## Lipidome of mouse bone marrow-derived macrophages after 48 h TLR3 stimulation versus mock treatment [1-206 of 412]

Macrophages were differentiated in culture from C57BL/6J mouse bone marrow and stimulated for 48 h with a Toll-like receptor 3 (TLR3) ligand, or mock-treated with a media change. TLR3 senses double-stranded RNA in endosomes and signals through the adaptor TRIF, driving a strong type I interferon response. Lipids were extracted and measured by shotgun lipidomics on a triple quadrupole, with amounts expressed per cell.

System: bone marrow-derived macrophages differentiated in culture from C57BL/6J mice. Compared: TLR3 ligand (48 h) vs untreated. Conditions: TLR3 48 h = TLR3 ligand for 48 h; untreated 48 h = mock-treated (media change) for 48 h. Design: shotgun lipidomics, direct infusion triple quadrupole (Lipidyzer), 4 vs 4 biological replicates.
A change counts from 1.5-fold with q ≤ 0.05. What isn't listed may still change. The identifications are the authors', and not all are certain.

Of 599 compounds compared, 360 were higher and 52 lower in “TLR3 48 h” than in “untreated 48 h”.

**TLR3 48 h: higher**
- CE 20:2	61x, 4/4 agree
- CE 22:5	56x, 4/4 agree
- CE 20:1	56x, 4/4 agree
- CE 14:0	44x, 4/4 agree
- CE 22:1	41x, 4/4 agree
- TG 20:4_33:1	41x, 4/4 agree
- CE 18:0	41x, 4/4 agree
- TG 22:6_33:1	40x, 4/4 agree
- CE 20:3	40x, 4/4 agree
- CE 22:4	39x, 4/4 agree
- CE 18:1	39x, 4/4 agree
- TG 22:4_32:0	38x, 4/4 agree
- TG 22:5_30:0	34x, 4/4 agree
- TG 18:0_40:6	31x, 4/4 agree
- CE 22:2	31x, 4/4 agree
- TG 22:6_36:1	31x, 4/4 agree
- TG 16:0_40:4	30x, 4/4 agree
- TG 22:4_34:1	30x, 4/4 agree
- TG 22:4_34:0	30x, 4/4 agree
- TG 22:5_36:1	30x, 4/4 agree
- TG 22:5_32:0	30x, 4/4 agree
- TG 22:6_34:0	30x, 4/4 agree
- TG 18:1_40:4	29x, 4/4 agree
- CE 22:6	29x, 4/4 agree
- TG 16:0_40:5	29x, 4/4 agree
- TG 16:0_37:4	28x, 4/4 agree
- TG 18:0_40:7	28x, 4/4 agree
- TG 20:4_32:0	28x, 4/4 agree
- TG 22:6_32:0	27x, 4/4 agree
- TG 22:5_34:0	27x, 4/4 agree
- TG 18:1_40:5	27x, 4/4 agree
- TG 16:0_36:4	27x, 4/4 agree
- TG 16:0_38:4	26x, 4/4 agree
- TG 18:0_38:6	26x, 4/4 agree
- TG 16:0_38:5	26x, 4/4 agree
- TG 16:0_40:6	26x, 4/4 agree
- TG 14:0_38:4	26x, 4/4 agree
- TG 20:3_32:0	26x, 4/4 agree
- TG 20:3_32:1	25x, 4/4 agree
- TG 22:5_32:1	25x, 4/4 agree
- TG 16:0_38:6	25x, 4/4 agree
- TG 20:4_38:3	25x, 4/4 agree
- TG 20:4_33:0	25x, 4/4 agree
- TG 22:4_36:2	24x, 4/4 agree
- TG 18:0_38:5	24x, 4/4 agree
- TG 18:1_40:6	24x, 4/4 agree
- TG 18:1_40:1	23x, 4/4 agree
- TG 22:6_34:1	22x, 4/4 agree
- CE 15:0	22x, 4/4 agree
- CE 17:0	22x, 4/4 agree
- TG 22:5_34:1	22x, 4/4 agree
- CE 20:5	22x, 4/4 agree
- TG 16:0_40:3	22x, 4/4 agree
- TG 22:5_36:2	22x, 4/4 agree
- TG 22:4_32:1	22x, 4/4 agree
- TG 22:6_32:1	21x, 4/4 agree
- TG 16:0_36:3	21x, 4/4 agree
- TG 20:4_38:4	21x, 4/4 agree
- TG 16:0_40:2	21x, 4/4 agree
- TG 20:4_34:1	21x, 4/4 agree
- TG 20:3_34:1	20x, 4/4 agree
- TG 18:1_38:5	20x, 4/4 agree
- CE 24:1	20x, 4/4 agree
- TG 16:0_40:1	20x, 4/4 agree
- TG 18:1_38:4	20x, 4/4 agree
- TG 20:4_32:1	20x, 4/4 agree
- TG 22:4_34:2	20x, 4/4 agree
- TG 16:0_40:7	20x, 4/4 agree
- TG 20:1_36:3	19x, 4/4 agree
- TG 14:0_32:0	19x, 4/4 agree
- TG 14:0_30:0	19x, 4/4 agree
- TG 18:1_38:6	19x, 4/4 agree
- TG 20:1_30:0	19x, 4/4 agree
- TG 18:1_40:2	19x, 4/4 agree
- TG 18:0_36:3	19x, 4/4 agree
- TG 16:0_38:3	19x, 4/4 agree
- TG 14:0_38:2	19x, 4/4 agree
- TG 18:0_36:4	19x, 4/4 agree
- TG 18:1_36:3	19x, 4/4 agree
- TG 16:0_37:3	18x, 4/4 agree
- TG 18:0_38:4	18x, 4/4 agree
- TG 22:5_36:3	18x, 4/4 agree
- TG 20:4_34:0	18x, 4/4 agree
- TG 18:1_36:4	18x, 4/4 agree
- TG 18:0_30:0	18x, 4/4 agree
- TG 20:2_32:0	18x, 4/4 agree
- TG 22:6_36:2	18x, 4/4 agree
- TG 20:4_35:1	18x, 4/4 agree
- TG 14:0_34:0	18x, 4/4 agree
- TG 14:0_35:1	18x, 4/4 agree
- TG 20:3_36:2	18x, 4/4 agree
- TG 22:6_34:2	18x, 4/4 agree
- TG 14:0_32:1	17x, 4/4 agree
- TG 18:2_36:1	17x, 4/4 agree
- TG 18:0_32:2	17x, 4/4 agree
- CE 16:0	17x, 4/4 agree
- TG 16:0_34:3	17x, 4/4 agree
- TG 18:1_28:0	17x, 4/4 agree
- TG 20:2_32:1	17x, 4/4 agree
- TG 18:2_32:1	17x, 4/4 agree
- TG 18:1_38:3	17x, 4/4 agree
- TG 18:1_36:5	17x, 4/4 agree
- TG 14:0_34:1	17x, 4/4 agree
- TG 20:3_34:0	17x, 4/4 agree
- TG 18:1_37:4	17x, 4/4 agree
- TG 18:2_34:1	17x, 4/4 agree
- TG 14:0_33:1	16x, 4/4 agree
- TG 20:4_36:1	16x, 4/4 agree
- TG 18:1_30:0	16x, 4/4 agree
- TG 16:0_31:1	16x, 4/4 agree
- TG 14:0_35:2	16x, 4/4 agree
- TG 18:2_32:0	16x, 4/4 agree
- TG 14:0_36:1	16x, 4/4 agree
- TG 14:0_36:0	16x, 4/4 agree
- TG 20:4_36:2	16x, 4/4 agree
- TG 20:2_34:0	16x, 4/4 agree
- CE 20:4	16x, 4/4 agree
- TG 18:2_34:0	16x, 4/4 agree
- TG 18:1_40:7	16x, 4/4 agree
- TG 16:0_30:0	16x, 4/4 agree
- TG 14:0_36:2	16x, 4/4 agree
- TG 16:0_32:2	15x, 4/4 agree
- TG 20:2_34:1	15x, 4/4 agree
- TG 20:3_36:1	15x, 4/4 agree
- TG 18:1_30:1	15x, 4/4 agree
- TG 20:4_38:2	15x, 4/4 agree
- TG 16:1_38:4	15x, 4/4 agree
- TG 20:4_38:5	15x, 4/4 agree
- TG 14:0_34:2	15x, 4/4 agree
- TG 20:2_36:2	15x, 4/4 agree
- TG 20:0_36:2	15x, 4/4 agree
- TG 20:2_36:1	15x, 4/4 agree
- TG 14:0_33:0	14x, 4/4 agree
- TG 16:0_30:1	14x, 4/4 agree
- TG 18:2_36:0	14x, 4/4 agree
- TG 16:0_38:0	14x, 4/4 agree
- TG 16:0_33:2	14x, 4/4 agree
- TG 18:1_38:0	14x, 4/4 agree
- TG 18:2_36:2	14x, 4/4 agree
- TG 18:0_38:3	14x, 4/4 agree
- TG 18:1_34:3	14x, 4/4 agree
- TG 18:1_37:3	14x, 4/4 agree
- TG 16:0_33:1	14x, 4/4 agree
- CE 20:0	14x, 4/4 agree
- TG 20:4_34:2	13x, 4/4 agree
- TG 16:1_38:5	13x, 4/4 agree
- TG 20:4_36:3	13x, 4/4 agree
- TG 16:0_31:0	13x, 4/4 agree
- CE 18:2	13x, 4/4 agree
- TG 18:1_31:0	13x, 4/4 agree
- TG 18:1_37:1	13x, 4/4 agree
- TG 20:0_32:0	13x, 4/4 agree
- TG 18:0_30:1	12x, 4/4 agree
- TG 16:0_35:1	12x, 4/4 agree

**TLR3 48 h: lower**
- PE 18:1/20:2	3.3x, 4/4 agree
- PE P-16:0/16:0	3x, 4/4 agree
- PE P-16:0/18:3	2.7x, 4/4 agree
- LPE 18:1	2.6x, 4/4 agree
- LPE 16:0	2.6x, 4/4 agree
- PE 18:1/20:3	2.5x, 4/4 agree
- PE 18:1/18:2	2.5x, 4/4 agree
- LPC 16:1	2.4x, 4/4 agree
- PE P-18:1/16:1	2.4x, 4/4 agree
- PE P-18:1/16:0	2.3x, 4/4 agree
- PE P-16:0/16:1	2.3x, 4/4 agree
- PE 18:1/18:1	2.3x, 4/4 agree
- PE O-16:0/20:2	2.1x, 4/4 agree
- LPE 18:2	2.1x, 4/4 agree
- PE P-16:0/20:2	2.1x, 4/4 agree
- PE P-18:0/16:0	2.1x, 4/4 agree
- PE P-16:0/18:2	2x, 4/4 agree
- PE P-16:0/22:2	2x, 4/4 agree
- PE P-18:1/20:2	2x, 4/4 agree
- LPE 16:1	1.9x, 4/4 agree
- PE P-18:1/18:0	1.9x, 4/4 agree
- PE O-16:0/16:1	1.9x, 3/3 agree
- LPE 20:3	1.8x, 4/4 agree
- PE 16:0/16:1	1.8x, 4/4 agree
- PE O-16:0/20:1	1.8x, 4/4 agree
- PE O-16:0/16:0	1.8x, 4/4 agree
- PE O-16:0/18:2	1.8x, 4/4 agree
- PE 18:1/20:4	1.8x, 4/4 agree
- PE 16:0/20:2	1.8x, 4/4 agree
- PE P-18:1/20:3	1.7x, 4/4 agree
- PE P-14:0/18:1	1.7x, 4/4 agree
- PE O-16:0/22:1	1.7x, 2/2 agree
- PE 18:1/20:1	1.7x, 4/4 agree
- PE P-16:0/18:1	1.7x, 4/4 agree
- PE 18:1/14:1	1.7x, 4/4 agree
- PE O-16:0/18:1	1.7x, 4/4 agree
- PE 18:1/16:1	1.7x, 4/4 agree
- PE P-16:0/20:3	1.7x, 4/4 agree
- PE P-18:1/22:2	1.7x, 4/4 agree
- PE P-18:1/20:5	1.6x, 3/3 agree
- PE P-16:0/22:1	1.6x, 4/4 agree
- PE O-16:0/20:3	1.6x, 4/4 agree
- LPC 16:0	1.6x, 4/4 agree
- PE P-18:1/20:1	1.6x, 4/4 agree
- PE P-16:0/20:1	1.6x, 4/4 agree
- DG 16:1_18:1	1.6x, 4/4 agree
- PE P-18:0/16:1	1.6x, 4/4 agree
- LPC 18:1	1.5x, 4/4 agree
- PE P-16:0/20:5	1.5x, 3/3 agree

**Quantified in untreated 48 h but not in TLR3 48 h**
- PE P-18:1/18:3	4/4 replicates
- PE O-16:0/22:2	4/4 replicates
- PE 18:1/18:3	4/4 replicates

Increases are dominated by cholesteryl esters and triacylglycerols, the neutral lipids stored in cytoplasmic lipid droplets. The decreases fall mostly on ether-linked and plasmalogen phosphatidylethanolamines and on lysophosphatidylethanolamines. Triacylglycerols are named by one identified fatty acid plus the combined composition of the other two chains.